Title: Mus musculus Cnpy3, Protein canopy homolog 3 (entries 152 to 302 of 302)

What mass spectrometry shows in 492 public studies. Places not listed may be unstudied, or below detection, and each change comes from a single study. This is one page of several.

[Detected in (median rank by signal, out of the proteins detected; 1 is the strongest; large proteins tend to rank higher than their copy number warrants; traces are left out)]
femur | #2900 of 6200 (1 study)
cerebral cortex | #3000 of 6800 (7 studies, 2000 to 3600)
glomerulus | #2400 of 4200 (3 studies, 2100 to 3700)
fetal liver HSPCs | #2200 of 3800 (1 study)
forearm bone | #2900 of 6400 (1 study)
distal colon | #2800 of 6000 (1 study)
stomach | #3200 of 7700 (3 studies, 3200 to 4300)
BV-2 cells | #2900 of 6100 (4 studies, 1500 to 3800)
calvarial osteoblasts | #2600 of 4800 (1 study)
lens | #2100 of 3200 (1 study)
primary myoblasts | #2900 of 6000 (1 study)
lymph node T cells | #3100 of 7000 (1 study)
liver endothelial cells | #2400 of 4100 (1 study)
brain | #2900 of 5900 (28 studies, middle half 2600 to 3600)
quadriceps muscle | #2500 of 4200 (2 studies, 1900 to 3000)
intestinal organoids | #2600 of 4600 (1 study)
T cells | #3200 of 6800 (2 studies, 2800 to 3500)
Ba/F3 cells | #2800 of 5300 (2 studies, 2600 to 3100)
bone marrow | #2900 of 5800 (2 studies, 1600 to 4300)
blood myeloid cells | #3000 of 6000 (1 study)
left atrium | #2800 of 5300 (2 studies, 2600 to 3000)
B16 cells | #2900 of 5600 (1 study)
kidney glomerulus | #3700 of 8800 (1 study)
ileum | #3100 of 6100 (1 study)
sperm | #2500 of 4200 (3 studies, 1800 to 2900)
round spermatids | #3100 of 6100 (2 studies, 2400 to 3700)
soleus muscle | #2800 of 5000 (2 studies, 2700 to 2800)
brainstem | #2800 of 5000 (2 studies, 2000 to 3600)
spinal cord | #2900 of 5300 (2 studies, 2000 to 3900)
hippocampal neurons | #3400 of 7300 (2 studies, 3200 to 3700)
glomerular endothelial cells | #2500 of 4000 (1 study)
sciatic nerve | #3300 of 6700 (4 studies, 2900 to 3900)
natural killer cells | #2700 of 4600 (2 studies, 2600 to 2800)
hippocampus | #3000 of 5400 (22 studies, middle half 2400 to 3500)
immortalized macrophages | #2800 of 4900 (1 study)
preCFU-E bone marrow progenitors | #2700 of 4400 (1 study)
cecum | #2700 of 4200 (1 study)
iKras PDAC cells | #2900 of 5100 (1 study)
pelvis | #3200 of 6100 (1 study)
heart | #2900 of 4900 (5 studies, 2200 to 3800)
kidney tubules | #3300 of 6100 (2 studies, 2100 to 4500)
colon (Mus musculus with Citrobacter rodentium) | #2900 of 4700 (1 study)
CD8+ T cells | #3600 of 6900 (8 studies, middle half 2500 to 4100)
N9 microglia | #3400 of 6300 (1 study)
gonadal adipose tissue | #3400 of 6400 (1 study)
CD4+ T cells | #3500 of 6600 (6 studies, 2800 to 4200)
activated splenocytes | #3100 of 5000 (1 study)
glomeruli | #4300 of 9700 (1 study)
preMegE bone marrow progenitors | #2800 of 4200 (1 study)
cytotoxic T cells | #3600 of 6700 (4 studies, 3500 to 3900)
cortical cultures (Mus musculus with Human alphaherpesvirus 1) | #2800 of 4100 (1 study)
right atrium | #3300 of 5500 (2 studies, 2900 to 3800)
thalamus | #4200 of 8800 (1 study)
MH22a cells | #3600 of 6300 (1 study)
bone marrow pro/pre-B cells | #2900 of 4200 (1 study)
CGR8 cells | #3500 of 6000 (1 study)
cortical cultures | #3000 of 4200 (1 study)
kidney | #3500 of 5900 (11 studies, middle half 2800 to 3600)
striatum | #3700 of 6500 (5 studies, 2900 to 4200)
cultured hippocampal neurons | #3000 of 4400 (1 study)
right ventricle | #3300 of 5100 (1 study)
cerebellum | #3800 of 6700 (4 studies, 3300 to 4400)
left ventricle | #3200 of 4900 (1 study)
cortical neurons (Mus musculus with West Nile virus) | #3200 of 4800 (1 study)
intestinal epithelial cells | #4000 of 7300 (1 study)
forebrain | #4100 of 7600 (1 study)
NSC-34 cells | #3700 of 6300 (1 study)
large intestine | #4100 of 7300 (1 study)
corpus callosum | #3400 of 5100 (2 studies, 2900 to 4000)
Hepa 1-6 cells | #4300 of 7800 (1 study)
LM3 cells | #3700 of 5800 (1 study)
neocortex | #3500 of 5100 (1 study)
Th17 cells | #3800 of 6000 (1 study)
pericytes | #3500 of 5000 (1 study)
Th2 cells | #4300 of 7200 (1 study)
B16-F10 cells | #4500 of 7400 (1 study)
head | #4000 of 5800 (1 study)
thymus | #4800 of 7900 (2 studies, 4700 to 5000)
spermatogonia | #4700 of 7300 (1 study)
spermatocytes | #4700 of 7000 (1 study)
ML-1 cells | #4700 of 7000 (1 study)

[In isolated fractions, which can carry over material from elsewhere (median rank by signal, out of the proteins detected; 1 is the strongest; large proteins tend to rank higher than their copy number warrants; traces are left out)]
bone marrow-derived dendritic cells, phagosomes | #290 of 2300 (1 study)
pancreas, peptide fraction (molecular weight cut-off filtrate) | #150 of 510 (1 study)
bone marrow, membranes | #820 of 8500 (1 study)
liver, mitochondria | #420 of 2000 (1 study)
mesothelial cells, membranes | #820 of 6000 (1 study)
splenic dendritic cells, intracellular compartment | #410 of 1500 (1 study)
small intestinal epithelial cells, membranes | #1200 of 6400 (1 study)
mesothelial cells, cytosol | #750 of 2600 (1 study)
primary hepatocytes, culture medium | #820 of 2900 (1 study)
GT1-7 cells, mitochondria | #900 of 3400 (1 study)

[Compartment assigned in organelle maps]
endoplasmic reticulum | cortical neurons, primary neurons, kidney
endoplasmic reticulum and golgi apparatus | E14TG2a cells

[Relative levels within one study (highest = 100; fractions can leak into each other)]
left atrium 100, right atrium 94, left ventricle 53, right ventricle 50
liver 100, kidney 42, brain 42
lung 100, kidney 79, spleen 40, thymus 38
microglia 100, cultured microglia 89, BV-2 cells 34
liver 100, small intestine 48, subcutaneous white adipose tissue 46, gonadal adipose tissue 44, down to spleen 21
fractions of neural stem cells: nucleus 100, whole 87, cytosol 23
fractions of 4T1 cells: motile vesicles 100, blebbisomes 28, 2800 g pellet 18, large extracellular vesicles 7, down to small extracellular vesicles 3

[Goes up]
LPS and IL-4 (24 h) vs naive, in CD19+ B cells sorted from lymph nodes of adult C57BL/6 mice: 1.9x (n=3)
anti-CD40 (40 h) vs naive, in B cells purified from lymph nodes of adult C57BL/6 mice: 1.7x (n=3)
anti-CD40 + IL-4 (40 h) vs naive, in B cells purified from lymph nodes of adult C57BL/6 mice: 1.6x (n=3)
anti-IgM (40 h) vs naive, in B cells purified from lymph nodes of adult C57BL/6 mice: 2x (n=3)
anti-IgM + anti-CD40 (40 h) vs naive, in B cells purified from lymph nodes of adult C57BL/6 mice: 1.9x (n=3)
Emc3 knockout vs floxed control, in brown adipose tissue of mice: 1.7x (n=3)
Zbed6 knockout vs wild type, in C2C12 mouse myoblast cells: 1.6x
CD3/CD28 activation for 24 h vs non-stimulated, empty vector, in primary CD4+ T cells from mice transduced with an empty vector: 1.9x (n=4)
CD3/CD28 activation for 48 h vs non-stimulated, empty vector, in primary CD4+ T cells from mice transduced with an empty vector: 2.4x (n=4)
CRM12 C. rodentium-attached cells (6 dpi) vs uninfected, in EpCAM+ colonic epithelial cells sorted from distal colon of C57BL/6 mice: 1.3x (n=3)
heterozygous Chchd10 mutant knock-in vs wild type, in heart tissue of mice: 2x (n=4)
Rbm20 P635L knock-in vs wild type, in NP-40 soluble fraction of left ventricles of 14-17 week old mice: 1.3x (n=6)
wild-type Citrobacter rodentium infection vs uninfected, in intestinal epithelial cells isolated from the colon of mice: 1.5x (n=2)
DEN-induced tumor vs saline-treated liver, in mitochondria isolated from liver of adult C3H/HeJ mice: 2.1x (n=8)
DEN-induced tumor vs nontumor tissue of DEN-treated mice, in mitochondria isolated from liver of adult C3H/HeJ mice: 1.9x (n=9)
CDAHFD vs regular chow, in liver of mice: 1.6x (n=6)
hepatocyte-specific Atg7 knockout vs control, in cytoplasmic fraction of livers from 3-month-old C57BL/6 mice: 1.9x
hepatocyte Atg7 knockout with p62 S351A vs control, in cytoplasmic fraction of livers from 3-month-old C57BL/6 mice: 1.7x
IgE and IL-4 vs untreated, in cultured primary mouse mast cells: 1.6x (n=4)
tirapazamine-resistant subline (kept in 5 µM tirapazamine) vs parental line, in mouse MH22a hepatoma cells: 1.4x (n=3)
valinomycin vs vehicle, in mouse NIH-3T3 fibroblasts: 3.8x (n=3)
beta-cell Atg7 knockout vs littermate control, in islets of Langerhans from young adult mice: 1.6x (n=3)
Pkp2 conditional knockout vs control, in right ventricle of mice: 1.4x (n=5)
zygotene vs leptotene spermatocytes, in sorted male germ cells from mouse testis: 2.8x (n=3)

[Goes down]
MYCi361 vs untreated, both activated, in primary B cells from mouse lymph nodes: 1.6x (n=3)
ZNG1 mutant vs wild type, both with Beng50, in cultured mouse cells with mutant ZNG1 vs cultured mouse cells with wild-type ZNG1: 1.6x (n=4)
day 3 vs day 0 of reprogramming, CYLD-deficient, in mouse embryonic fibroblasts and early iPSC colonies during reprogramming with Yamanaka factors: 1.7x (n=3)
48 h of epiblast-like cell induction vs untreated, in mouse embryonic stem cells (E14TG2a) differentiated towards epiblast-like cells: 1.6x (n=4)
serum/LIF steady state vs 2iL ground state, in mouse E14Tg2a embryonic stem cells: 1.7x (n=3)
epiblast-like stem cells (72 h) vs 2iL ground state, in mouse E14Tg2a embryonic stem cells: 1.9x (n=3)
2iL to serum/LIF for 3 days vs 2iL, in mouse E14Tg2a embryonic stem cells: 1.9x (n=3)
2iL to serum/LIF for 7 days vs 2iL, in mouse E14Tg2a embryonic stem cells: 1.5x (n=3)
day 4 neutrophils vs day 0 progenitors, control cells, in neutrophils differentiated from mouse Hoxb8 cells for 4 days vs mouse Hoxb8 cell-derived progenitors, before differentiation: 1.8x (n=3)
30% caloric restriction vs ad libitum feeding, both with vehicle, in kidney of adult male C57Bl6 mice: quantified only in ad libitum (n=5)
liver-specific Lonp1 knockout vs wild type, in liver of mice: 1.7x (n=3)
32 °C vs 37 °C, both in 350 mOsm/l medium, in quiescent primary lung fibroblasts from mice, grown to confluence in culture: 1.7x (n=2)
valinomycin with oleic acid vs valinomycin alone, in mouse NIH-3T3 fibroblasts: 2.4x (n=3)
postnatal day 5 vs day 2, in oocytes isolated from mouse ovaries: 2.1x (n=6)
postnatal day 10 vs day 5, in oocytes isolated from mouse ovaries: 1.8x (n=6)
24 h 2D culture of primary hepatocytes vs whole liver, in primary hepatocytes isolated from liver of adult male C57BL/6NTac mice and 2D-cultured vs liver of adult male C57BL/6NTac mice: 2.8x (n=8)

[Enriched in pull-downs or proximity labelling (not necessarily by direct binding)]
biotin added vs no biotin, after yeast cell uptake, in streptavidin pull-downs from mouse MuTuDC dendritic cells expressing TurboID-IRAP: 33x (n=4)

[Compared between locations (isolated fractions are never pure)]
MoVes vs small EVs, in extracellular vesicles from mouse 4T1 breast cancer cells: 44x higher (n=3)
MoVes vs large EVs, in extracellular vesicles from mouse 4T1 breast cancer cells: 12x higher (n=3)
isolated brain endothelial cells vs full brain tissue, in Mus musculus: 2.1x higher (n=4)
GFP-positive interneurons vs GFP-negative cells, both sham, in Mus musculus: 1.5x lower (n=6)
dorsal spinal cord vs dorsal root ganglia, in Mus musculus: 1.7x lower (n=6)
left atrium vs left ventricle, in heart tissue of mice: 1.9x higher (n=3)
liver vs brain, in Mus musculus: 2.4x higher (n=2)
liver vs brain, in Mus musculus: 1.4x higher (n=2)
nucleus vs cytosol, in mouse neural stem cells: 4.2x higher (n=4)
pDC vs cDC2, in Mus musculus: 1.7x higher (n=4)